LNPEP (Leucyl and cystinyl aminopeptidase) in Sus scrofa

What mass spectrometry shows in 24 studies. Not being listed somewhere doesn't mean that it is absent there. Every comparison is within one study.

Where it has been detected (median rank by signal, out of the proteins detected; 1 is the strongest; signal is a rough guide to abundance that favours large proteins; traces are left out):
- anterior pituitary cells  no. 340 of 6400 (1 study)
- pituitary gland  no. 800 of 6400 (1 study)
- granulosa cells  no. 620 of 3700 (2 studies, 580 to 660)
- peripheral blood mononuclear cells  no. 670 of 2800 (1 study)
- artery  no. 620 of 2100 (1 study)
- longissimus dorsi muscle  no. 1100 of 5100 (1 study)
- pancreatic ductal organoids  no. 1600 of 8300 (1 study)
- fermented sausage (Sus scrofa with Lactococcus lactis)  no. 960 of 1900 (1 study)
- breast  no. 1100 of 2200 (1 study)
- liver  no. 1800 of 5600 (1 study)
- stomach fundus  no. 1200 of 2400 (1 study)
- glomerulus  no. 900 of 1400 (1 study)
- endometrium  no. 1800 of 5100 (1 study)
- lung  no. 2000 of 6100 (1 study)
- proximal colon  no. 1600 of 3500 (1 study)
- cecum  no. 1600 of 3500 (1 study)
- lung  no. 1900 of 4600 (1 study)
- right ventricle  no. 2000 of 5000 (1 study)
- right atrium  no. 2000 of 5200 (1 study)
- heart left ventricle  no. 1800 of 3500 (1 study)
- left atrium  no. 2200 of 5200 (1 study)
- jejunum  no. 1800 of 3500 (1 study)
- pancreas  no. 2500 of 6500 (2 studies, 1500 to 3500)
- left ventricle  no. 2300 of 5000 (1 study)
- lung lower lobe  no. 1900 of 3200 (1 study)
- caudate nucleus  no. 2400 of 5100 (1 study)
- kidney  no. 1900 of 3300 (1 study)
- skeletal muscle  no. 1900 of 3000 (1 study)
- distal colon  no. 1900 of 3200 (1 study)
- lung upper lobe  no. 1900 of 2900 (1 study)

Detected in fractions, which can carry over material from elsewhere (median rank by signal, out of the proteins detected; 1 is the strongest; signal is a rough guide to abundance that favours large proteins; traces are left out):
- gastric parietal cells, stimulation-associated vesicles  no. 630 of 2400 (1 study)
- gastric parietal cells, tubulovesicles  no. 640 of 2400 (1 study)